# GCD1 Small ribosomal subunit protein mS75, Arabidopsis thaliana [Q9LVA9]

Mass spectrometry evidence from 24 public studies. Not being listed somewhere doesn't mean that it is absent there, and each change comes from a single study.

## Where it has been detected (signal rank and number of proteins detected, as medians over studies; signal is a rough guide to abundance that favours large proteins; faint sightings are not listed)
* mature pollen  rank 1100 of 3700 (1 study)
* embryo  rank 1200 of 1900 (1 study)
* whole plant  rank 2900 of 8500 (2 studies, 2000 to 3900)
* seedling  rank 2700 of 5800 (7 studies, 1300 to 4000)
* cell suspension culture  rank 2600 of 4800 (1 study)
* cultured cells  rank 2700 of 5100 (2 studies, 2300 to 3000)
* root  rank 3200 of 6600 (5 studies, 2000 to 4400)
* shoot  rank 3300 of 6100 (2 studies, 3200 to 3300)

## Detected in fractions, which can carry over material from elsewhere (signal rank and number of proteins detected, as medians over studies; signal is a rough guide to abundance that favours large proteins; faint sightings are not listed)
* cultured cells, clathrin-coated vesicles  rank 400 of 3400 (1 study)
* cell suspension culture, soluble fraction  rank 1600 of 6000 (1 study)

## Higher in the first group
* 8-day-old dark-grown seedlings of Arabidopsis thaliana; lon1-1 mutant vs wild type Col-0: 1.6× (n=3)
* Arabidopsis thaliana plants; carbon starvation vs control with carbon, in atg8 nine-gene mutant: 4.1× (n=4)

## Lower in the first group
* whole seedlings of Arabidopsis thaliana Col-0 grown 3 days in the dark; 72 h white light vs 0 h (etiolated): 1.6× (n=3)
* Arabidopsis thaliana plants; carbon starvation vs control with carbon, in atg7 knockout: quantified only in atg7 control (n=4)

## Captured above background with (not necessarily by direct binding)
* mitochondria from flower buds of Arabidopsis thaliana expressing the IMTACT construct; IMTACT affinity-purified vs crude mitochondrial fraction, flower buds: quantified only in IMTACT bud (n=4)
* anti-HA pull-downs from mitochondria purified from Arabidopsis thaliana; mtIF3-HA pull-down vs wild-type control pull-down: 7.4× (n=2)
* mRACE affinity purifications from seedlings of Arabidopsis thaliana; mRACE pull-down of MTF-labelled mitochondria vs wild-type negative control, seedlings: 7× (n=4)